Vacuolar protein sorting-associated protein 53 homolog (vps53) in Danio rerio

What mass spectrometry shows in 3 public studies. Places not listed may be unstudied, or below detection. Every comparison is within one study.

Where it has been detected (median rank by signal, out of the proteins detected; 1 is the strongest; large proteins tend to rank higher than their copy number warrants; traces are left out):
* larval trunk — no. 2400 of 6800 (1 study)
* PAC2 cells — no. 3300 of 6400 (1 study)
* sperm — no. 3200 of 4700 (1 study)